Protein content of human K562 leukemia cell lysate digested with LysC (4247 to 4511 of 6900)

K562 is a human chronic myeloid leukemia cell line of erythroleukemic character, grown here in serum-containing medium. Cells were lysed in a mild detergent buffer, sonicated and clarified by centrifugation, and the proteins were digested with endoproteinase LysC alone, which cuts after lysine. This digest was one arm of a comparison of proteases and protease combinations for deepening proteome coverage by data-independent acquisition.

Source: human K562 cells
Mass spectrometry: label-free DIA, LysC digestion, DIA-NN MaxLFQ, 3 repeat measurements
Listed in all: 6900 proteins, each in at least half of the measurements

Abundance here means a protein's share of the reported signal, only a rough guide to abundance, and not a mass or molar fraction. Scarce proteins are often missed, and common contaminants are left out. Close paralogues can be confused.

| rank | gene | protein name | amount (ppm) |
| --- | --- | --- | --- |
| 4247 | CHEK2 | Serine/threonine-protein kinase Chk2 | 8.1 |
| 4248 | FCHO2 | F-BAR domain only protein 2 | 8.1 |
| 4249 | KIF3B | Kinesin-like protein KIF3B | 8.1 |
| 4250 | PSMG4 | Proteasome assembly chaperone 4 | 8.1 |
| 4251 | CENPQ | Centromere protein Q | 8.1 |
| 4252 | PON2 | Serum paraoxonase/arylesterase 2 | 8.1 |
| 4253 | IPO13 | Importin-13 | 8.1 |
| 4254 | SNCA | Alpha-synuclein | 8.1 |
| 4255 | IBA57 | Iron-sulfur cluster assembly factor IBA57, mitochondrial | 8.1 |
| 4256 | TTF2 | Transcription termination factor 2 | 8.1 |
| 4257 | PHACTR4 | Phosphatase and actin regulator 4 | 8.1 |
| 4258 | CASP10 | Caspase-10 | 8.1 |
| 4259 | USP24 | Ubiquitin carboxyl-terminal hydrolase 24 | 8.1 |
| 4260 | ZFYVE19 | Abscission/NoCut checkpoint regulator | 8 |
| 4261 | ADARB1 | Double-stranded RNA-specific editase 1 | 8 |
| 4262 | LRCH3 | DISP complex protein LRCH3 | 8 |
| 4263 | MTRR | Methionine synthase reductase | 8 |
| 4264 | ELF2 | ETS-related transcription factor Elf-2 | 8 |
| 4265 | HIF1AN | Hypoxia-inducible factor 1-alpha inhibitor | 8 |
| 4266 | BIRC5 | Baculoviral IAP repeat-containing protein 5 | 8 |
| 4267 | RCC1L | RCC1-like G exchanging factor-like protein | 8 |
| 4268 | FGFR1OP2 | FGFR1 oncogene partner 2 | 8 |
| 4269 | TSPAN14 | Tetraspanin-14 | 8 |
| 4270 | DOCK7 | Dedicator of cytokinesis protein 7 | 8 |
| 4271 | TMEM43 | Transmembrane protein 43 | 8 |
| 4272 | EML3 | Echinoderm microtubule-associated protein-like 3 | 7.9 |
| 4273 | SMC1B | Structural maintenance of chromosomes protein 1B | 7.9 |
| 4274 | TAF12 | Transcription initiation factor TFIID subunit 12 | 7.9 |
| 4275 | ERGIC1 | Endoplasmic reticulum-Golgi intermediate compartment protein 1 | 7.9 |
| 4276 | ZNF195 | Zinc finger protein 195 | 7.9 |
| 4277 | ZNF24 | Zinc finger protein 24 | 7.9 |
| 4278 | AFF1 | AF4/FMR2 family member 1 | 7.9 |
| 4279 | NDUFAF6 | NADH dehydrogenase (ubiquinone) complex I, assembly factor 6 | 7.9 |
| 4280 | STAR | Steroidogenic acute regulatory protein, mitochondrial | 7.9 |
| 4281 | CHMP4C | Charged multivesicular body protein 4c | 7.9 |
| 4282 | TAF3 | Transcription initiation factor TFIID subunit 3 | 7.9 |
| 4283 | NFX1 | Transcriptional repressor NF-X1 | 7.9 |
| 4284 | MTIF3 | Translation initiation factor IF-3, mitochondrial | 7.9 |
| 4285 | RHOT1 | Mitochondrial Rho GTPase 1 | 7.9 |
| 4286 | TEFM | Transcription elongation factor, mitochondrial | 7.9 |
| 4287 | QTRT1 | Queuine tRNA-ribosyltransferase catalytic subunit 1 | 7.8 |
| 4288 | RASA2 | Ras GTPase-activating protein 2 | 7.8 |
| 4289 | DHRS2 | Dehydrogenase/reductase SDR family member 2, mitochondrial | 7.8 |
| 4290 | TTI1 | TELO2-interacting protein 1 homolog | 7.8 |
| 4291 | MIEF1 | Mitochondrial dynamics protein MIEF1 | 7.8 |
| 4292 | PHF10 | PHD finger protein 10 | 7.8 |
| 4293 | CCDC59 | Thyroid transcription factor 1-associated protein 26 | 7.8 |
| 4294 | NSMCE1 | Non-structural maintenance of chromosomes element 1 homolog | 7.8 |
| 4295 | TCF3 | Transcription factor E2-alpha | 7.8 |
| 4296 | CENPP | Centromere protein P | 7.8 |
| 4297 | KIF3A | Kinesin-like protein KIF3A | 7.8 |
| 4298 | ZCCHC17 | Zinc finger CCHC domain-containing protein 17 | 7.8 |
| 4299 | DPYSL2 | Dihydropyrimidinase-related protein 2 | 7.8 |
| 4300 | CDK4 | Cyclin-dependent kinase 4 | 7.8 |
| 4301 | OPLAH | 5-oxoprolinase | 7.8 |
| 4302 | WDTC1 | WD and tetratricopeptide repeats protein 1 | 7.8 |
| 4303 | PGGT1B | Geranylgeranyl transferase type-1 subunit beta | 7.8 |
| 4304 | CCDC117 | Coiled-coil domain-containing protein 117 | 7.7 |
| 4305 | RAP1GAP | Rap1 GTPase-activating protein 1 | 7.7 |
| 4306 | ERN1 | Serine/threonine-protein kinase/endoribonuclease IRE1 | 7.7 |
| 4307 | EEF2K | Eukaryotic elongation factor 2 kinase | 7.7 |
| 4308 | TMEM223 | Transmembrane protein 223 | 7.7 |
| 4309 | DLGAP4 | Disks large-associated protein 4 | 7.7 |
| 4310 | ARMC8 | Armadillo repeat-containing protein 8 | 7.7 |
| 4311 | ATP6AP1 | V-type proton ATPase subunit S1 | 7.7 |
| 4312 | TNFAIP8 | Tumor necrosis factor alpha-induced protein 8 | 7.7 |
| 4313 | CORO2A | Coronin-2A | 7.7 |
| 4314 | CIAO3 | Cytosolic iron-sulfur assembly component 3 | 7.7 |
| 4315 | CA13 | Carbonic anhydrase 13 | 7.7 |
| 4316 | SLC43A3 | Equilibrative nucleobase transporter 1 | 7.7 |
| 4317 | NOL9 | Polynucleotide 5'-hydroxyl-kinase NOL9 | 7.6 |
| 4318 | NHEJ1 | Non-homologous end-joining factor 1 | 7.6 |
| 4319 | GFER | FAD-linked sulfhydryl oxidase ALR | 7.6 |
| 4320 | UBE2E1 | Ubiquitin-conjugating enzyme E2 E1 | 7.6 |
| 4321 | METTL16 | RNA N(6)-adenosine-methyltransferase METTL16 | 7.6 |
| 4322 | ROR2 | Tyrosine-protein kinase transmembrane receptor ROR2 | 7.6 |
| 4323 | INPP1 | Inositol polyphosphate 1-phosphatase | 7.6 |
| 4324 | RYBP | RING1 and YY1-binding protein | 7.6 |
| 4325 | FKBP14 | Peptidyl-prolyl cis-trans isomerase FKBP14 | 7.6 |
| 4326 | MAP2K3 | Dual specificity mitogen-activated protein kinase kinase 3 | 7.6 |
| 4327 | ANAPC1 | Anaphase-promoting complex subunit 1 | 7.5 |
| 4328 | TRMU | Mitochondrial tRNA-specific 2-thiouridylase 1 | 7.5 |
| 4329 | RNF14 | E3 ubiquitin-protein ligase RNF14 | 7.5 |
| 4330 | RBIS | Ribosomal biogenesis factor | 7.5 |
| 4331 | PPP2R5A | Serine/threonine-protein phosphatase 2A 56 kDa regulatory subunit alpha isoform | 7.5 |
| 4332 | DHTKD1 | 2-oxoadipate dehydrogenase complex component E1 | 7.5 |
| 4333 | FRRS1 | Ferric-chelate reductase 1 | 7.5 |
| 4334 | NUDT15 | Nucleotide triphosphate diphosphatase NUDT15 | 7.5 |
| 4335 | NOL8 | Nucleolar protein 8 | 7.5 |
| 4336 | MINDY3 | Ubiquitin carboxyl-terminal hydrolase MINDY-3 | 7.5 |
| 4337 | MAPK9 | Mitogen-activated protein kinase 9 | 7.5 |
| 4338 | MOSPD2 | Motile sperm domain-containing protein 2 | 7.5 |
| 4339 | ING5 | Inhibitor of growth protein 5 | 7.5 |
| 4340 | IP6K1 | Inositol hexakisphosphate kinase 1 | 7.5 |
| 4341 | ATP11C | Phospholipid-transporting ATPase IG | 7.5 |
| 4342 | GCLC | Glutamate--cysteine ligase catalytic subunit | 7.4 |
| 4343 | ITPR3 | Inositol 1,4,5-trisphosphate-gated calcium channel ITPR3 | 7.4 |
| 4344 | PPCS | Phosphopantothenate--cysteine ligase | 7.4 |
| 4345 | TRIM38 | E3 ubiquitin-protein ligase TRIM38 | 7.4 |
| 4346 | XPNPEP3 | Xaa-Pro aminopeptidase 3 | 7.4 |
| 4347 | FOXJ2 | Forkhead box protein J2 | 7.4 |
| 4348 | SHOC2 | Leucine-rich repeat protein SHOC-2 | 7.4 |
| 4349 | CMTR2 | Cap-specific mRNA (nucleoside-2'-O-)-methyltransferase 2 | 7.4 |
| 4350 | SFN | 14-3-3 protein sigma | 7.4 |
| 4351 | TFE3 | Transcription factor E3 | 7.4 |
| 4352 | MED24 | Mediator of RNA polymerase II transcription subunit 24 | 7.3 |
| 4353 | CEP78 | Centrosomal protein of 78 kDa | 7.3 |
| 4354 | ZFAND1 | AN1-type zinc finger protein 1 | 7.3 |
| 4355 | FTSJ1 | tRNA (cytidine(32)/guanosine(34)-2'-O)-methyltransferase | 7.3 |
| 4356 | GEMIN6 | Gem-associated protein 6 | 7.3 |
| 4357 | XYLB | Xylulose kinase | 7.3 |
| 4358 | TUBB3 | Tubulin beta-3 chain | 7.3 |
| 4359 | TTK | Dual specificity protein kinase TTK | 7.3 |
| 4360 | SCFD2 | Sec1 family domain-containing protein 2 | 7.3 |
| 4361 | ALKBH1 | Nucleic acid dioxygenase ALKBH1 | 7.2 |
| 4362 | PLXNB2 | Plexin-B2 | 7.2 |
| 4363 | STON2 | Stonin-2 | 7.2 |
| 4364 | RBPJ | Recombining binding protein suppressor of hairless | 7.2 |
| 4365 | HYCC2 | Hyccin 2 | 7.2 |
| 4366 | ADAM17 | Disintegrin and metalloproteinase domain-containing protein 17 | 7.2 |
| 4367 | TANK | TRAF family member-associated NF-kappa-B activator | 7.2 |
| 4368 | RNASEL | 2-5A-dependent ribonuclease | 7.2 |
| 4369 | DOK3 | Docking protein 3 | 7.2 |
| 4370 | C16orf87 | UPF0547 protein C16orf87 | 7.2 |
| 4371 | CDK13 | Cyclin-dependent kinase 13 | 7.2 |
| 4372 | PCCA | Propionyl-CoA carboxylase alpha chain, mitochondrial | 7.2 |
| 4373 | KDSR | 3-ketodihydrosphingosine reductase | 7.2 |
| 4374 | BLOC1S4 | Biogenesis of lysosome-related organelles complex 1 subunit 4 | 7.2 |
| 4375 | TAF4 | Transcription initiation factor TFIID subunit 4 | 7.2 |
| 4376 | PHKA1 | Phosphorylase b kinase regulatory subunit alpha, skeletal muscle isoform | 7.2 |
| 4377 | MCRIP1 | Mapk-regulated corepressor-interacting protein 1 | 7.2 |
| 4378 | ERLEC1 | Endoplasmic reticulum lectin 1 | 7.2 |
| 4379 | RPTOR | Regulatory-associated protein of mTOR | 7.2 |
| 4380 | THNSL1 | Threonine synthase-like 1 | 7.1 |
| 4381 | GARRE1 | Granule associated Rac and RHOG effector protein 1 | 7.1 |
| 4382 | MAN2A1 | Alpha-mannosidase 2 | 7.1 |
| 4383 | GMEB2 | Glucocorticoid modulatory element-binding protein 2 | 7.1 |
| 4384 | ZNF385A | Zinc finger protein 385A | 7.1 |
| 4385 | ABT1 | Activator of basal transcription 1 | 7.1 |
| 4386 | ARFRP1 | ADP-ribosylation factor-related protein 1 | 7.1 |
| 4387 | PEAK1 | Inactive tyrosine-protein kinase PEAK1 | 7.1 |
| 4388 | ATP6V0A2 | V-type proton ATPase 116 kDa subunit a 2 | 7.1 |
| 4389 | KATNA1 | Katanin p60 ATPase-containing subunit A1 | 7.1 |
| 4390 | RPRD1A | Regulation of nuclear pre-mRNA domain-containing protein 1A | 7.1 |
| 4391 | CPNE8 | Copine-8 | 7.1 |
| 4392 | CLASRP | CLK4-associating serine/arginine rich protein | 7.1 |
| 4393 | AGAP3 | Arf-GAP with GTPase, ANK repeat and PH domain-containing protein 3 | 7.1 |
| 4394 | BTAF1 | TATA-binding protein-associated factor 172 | 7.1 |
| 4395 | MAP2K4 | Dual specificity mitogen-activated protein kinase kinase 4 | 7.1 |
| 4396 | TRAF3IP1 | TRAF3-interacting protein 1 | 7.1 |
| 4397 | NFAT5 | Nuclear factor of activated T-cells 5 | 7.1 |
| 4398 | BLM | RecQ-like DNA helicase BLM | 7.1 |
| 4399 | SHCBP1 | SHC SH2 domain-binding protein 1 | 7 |
| 4400 | FOXK2 | Forkhead box protein K2 | 7 |
| 4401 | HLCS | Biotin--protein ligase | 7 |
| 4402 | RASA3 | Ras GTPase-activating protein 3 | 7 |
| 4403 | STEAP3 | Metalloreductase STEAP3 | 7 |
| 4404 | SLC27A4 | Long-chain fatty acid transport protein 4 | 7 |
| 4405 | CNNM4 | Metal transporter CNNM4 | 7 |
| 4406 | PTCD1 | Pentatricopeptide repeat-containing protein 1, mitochondrial | 7 |
| 4407 | ATAD2B | ATPase family AAA domain-containing protein 2B | 7 |
| 4408 | POM121 | Nuclear envelope pore membrane protein POM 121 | 7 |
| 4409 | MKLN1 | Muskelin | 6.9 |
| 4410 | MARCHF5 | E3 ubiquitin-protein ligase MARCHF5 | 6.9 |
| 4411 | TATDN3 | Deoxyribonuclease TATDN3 | 6.9 |
| 4412 | ZNG1A | Zinc-regulated GTPase metalloprotein activator 1A | 6.9 |
| 4413 | GPSM1 | G-protein-signaling modulator 1 | 6.9 |
| 4414 | TOPBP1 | DNA topoisomerase 2-binding protein 1 | 6.9 |
| 4415 | ATM | Serine-protein kinase ATM | 6.9 |
| 4416 | PLBD1 | Phospholipase B-like 1 | 6.9 |
| 4417 | CCDC127 | Coiled-coil domain-containing protein 127 | 6.9 |
| 4418 | FUCA2 | Plasma alpha-L-fucosidase | 6.9 |
| 4419 | REST | RE1-silencing transcription factor | 6.9 |
| 4420 | SUOX | Sulfite oxidase, mitochondrial | 6.8 |
| 4421 | CTDP1 | RNA polymerase II subunit A C-terminal domain phosphatase | 6.8 |
| 4422 | GOSR2 | Golgi SNAP receptor complex member 2 | 6.8 |
| 4423 | CTCFL | Transcriptional repressor CTCFL | 6.8 |
| 4424 | TAF1 | Transcription initiation factor TFIID subunit 1 | 6.8 |
| 4425 | LNPEP | Leucyl-cystinyl aminopeptidase | 6.8 |
| 4426 | DCAF6 | DDB1- and CUL4-associated factor 6 | 6.8 |
| 4427 | ILRUN | Protein ILRUN | 6.8 |
| 4428 | SLC35B2 | Adenosine 3'-phospho 5'-phosphosulfate transporter 1 | 6.8 |
| 4429 | HHEX | Hematopoietically-expressed homeobox protein HHEX | 6.8 |
| 4430 | ANKS6 | Ankyrin repeat and SAM domain-containing protein 6 | 6.8 |
| 4431 | GMEB1 | Glucocorticoid modulatory element-binding protein 1 | 6.8 |
| 4432 | WASH4P | Putative WAS protein family homolog 4 | 6.8 |
| 4433 | TLK1 | Serine/threonine-protein kinase tousled-like 1 | 6.8 |
| 4434 | PUS10 | tRNA pseudouridine synthase Pus10 | 6.8 |
| 4435 | MLX | Max-like protein X | 6.8 |
| 4436 | ADAT3 | Probable inactive tRNA-specific adenosine deaminase-like protein 3 | 6.8 |
| 4437 | GUF1 | Translation factor GUF1, mitochondrial | 6.8 |
| 4438 | TAOK2 | Serine/threonine-protein kinase TAO2 | 6.8 |
| 4439 | KANSL2 | KAT8 regulatory NSL complex subunit 2 | 6.8 |
| 4440 | PCNT | Pericentrin | 6.7 |
| 4441 | C6orf89 | Bombesin receptor-activated protein C6orf89 | 6.7 |
| 4442 | COG4 | Conserved oligomeric Golgi complex subunit 4 | 6.7 |
| 4443 | HEBP1 | Heme-binding protein 1 | 6.7 |
| 4444 | DLG3 | Disks large homolog 3 | 6.7 |
| 4445 | USP28 | Ubiquitin carboxyl-terminal hydrolase 28 | 6.7 |
| 4446 | MAPKAPK3 | MAP kinase-activated protein kinase 3 | 6.7 |
| 4447 | GIT1 | ARF GTPase-activating protein GIT1 | 6.7 |
| 4448 | SPATS2 | Spermatogenesis-associated serine-rich protein 2 | 6.7 |
| 4449 | POLG | DNA polymerase subunit gamma-1 | 6.7 |
| 4450 | COG2 | Conserved oligomeric Golgi complex subunit 2 | 6.7 |
| 4451 | CIZ1 | Cip1-interacting zinc finger protein | 6.7 |
| 4452 | TRIM21 | E3 ubiquitin-protein ligase TRIM21 | 6.7 |
| 4453 | SPDL1 | Protein Spindly | 6.7 |
| 4454 | SNX29 | Sorting nexin-29 | 6.7 |
| 4455 | TNFRSF10B | Tumor necrosis factor receptor superfamily member 10B | 6.7 |
| 4456 | CHAC2 | Glutathione-specific gamma-glutamylcyclotransferase 2 | 6.6 |
| 4457 | CARD6 | Caspase recruitment domain-containing protein 6 | 6.6 |
| 4458 | RBP5 | Retinol-binding protein 5 | 6.6 |
| 4459 | CD69 | Early activation antigen CD69 | 6.6 |
| 4460 | TMEM192 | Transmembrane protein 192 | 6.6 |
| 4461 | DENND4C | DENN domain-containing protein 4C | 6.6 |
| 4462 | FAM76A | Protein FAM76A | 6.6 |
| 4463 | DVL3 | Segment polarity protein dishevelled homolog DVL-3 | 6.6 |
| 4464 | AMZ2 | Archaemetzincin-2 | 6.6 |
| 4465 | ASCC1 | Activating signal cointegrator 1 complex subunit 1 | 6.6 |
| 4466 | EAPP | E2F-associated phosphoprotein | 6.6 |
| 4467 | NCR3LG1 | Natural cytotoxicity triggering receptor 3 ligand 1 | 6.6 |
| 4468 | UPRT | Uracil phosphoribosyltransferase homolog | 6.6 |
| 4469 | POLE | DNA polymerase epsilon catalytic subunit A | 6.6 |
| 4470 | ATAD5 | ATPase family AAA domain-containing protein 5 | 6.6 |
| 4471 | ARID1B | AT-rich interactive domain-containing protein 1B | 6.5 |
| 4472 | CCDC93 | Coiled-coil domain-containing protein 93 | 6.5 |
| 4473 | TAX1BP3 | Tax1-binding protein 3 | 6.5 |
| 4474 | DPY30 | Protein dpy-30 homolog | 6.5 |
| 4475 | ZNRD2 | Protein ZNRD2 | 6.5 |
| 4476 | PINX1 | PIN2/TERF1-interacting telomerase inhibitor 1 | 6.5 |
| 4477 | MTO1 | 5-taurinomethyluridine-[tRNA] synthase subunit MTO1, mitochondrial | 6.5 |
| 4478 | KAT6A | Histone acetyltransferase KAT6A | 6.5 |
| 4479 | VPS13C | Intermembrane lipid transfer protein VPS13C | 6.5 |
| 4480 | OSBPL6 | Oxysterol-binding protein-related protein 6 | 6.5 |
| 4481 | AP1AR | AP-1 complex-associated regulatory protein | 6.5 |
| 4482 | RTF2 | Replication termination factor 2 | 6.5 |
| 4483 | CXXC1 | CXXC-type zinc finger protein 1 | 6.5 |
| 4484 | GATB | Glutamyl-tRNA(Gln) amidotransferase subunit B, mitochondrial | 6.5 |
| 4485 | MCM3AP | Germinal-center associated nuclear protein | 6.5 |
| 4486 | DOCK9 | Dedicator of cytokinesis protein 9 | 6.5 |
| 4487 | CRPPA | D-ribitol-5-phosphate cytidylyltransferase | 6.5 |
| 4488 | SFXN2 | Sideroflexin-2 | 6.5 |
| 4489 | ESPL1 | Separin | 6.4 |
| 4490 | HM13 | Signal peptide peptidase | 6.4 |
| 4491 | MAGEC2 | Melanoma-associated antigen C2 | 6.4 |
| 4492 | ABHD12 | Lysophosphatidylserine lipase ABHD12 | 6.4 |
| 4493 | VPS51 | Vacuolar protein sorting-associated protein 51 homolog | 6.4 |
| 4494 | ARFIP2 | Arfaptin-2 | 6.4 |
| 4495 | SNTB2 | Beta-2-syntrophin | 6.4 |
| 4496 | CENPS | Centromere protein S | 6.4 |
| 4497 | KLF3 | Krueppel-like factor 3 | 6.4 |
| 4498 | FAR1 | Fatty acyl-CoA reductase 1 | 6.4 |
| 4499 | NSMAF | Protein FAN | 6.4 |
| 4500 | PALMD | Palmdelphin | 6.4 |
| 4501 | DNTTIP1 | Deoxynucleotidyltransferase terminal-interacting protein 1 | 6.3 |
| 4502 | GULP1 | PTB domain-containing engulfment adapter protein 1 | 6.3 |
| 4503 | SMG9 | Nonsense-mediated mRNA decay factor SMG9 | 6.3 |
| 4504 | TUT1 | Speckle targeted PIP5K1A-regulated poly(A) polymerase | 6.3 |
| 4505 | CDK5RAP1 | Mitochondrial tRNA methylthiotransferase CDK5RAP1 | 6.3 |
| 4506 | MYO1C | Unconventional myosin-Ic | 6.3 |
| 4507 | CPAP | Centrosomal P4.1-associated protein | 6.3 |
| 4508 | HEATR3 | HEAT repeat-containing protein 3 | 6.3 |
| 4509 | ING3 | Inhibitor of growth protein 3 | 6.3 |
| 4510 | MICU1 | Calcium uptake protein 1, mitochondrial | 6.3 |
| 4511 | USP19 | Ubiquitin carboxyl-terminal hydrolase 19 | 6.3 |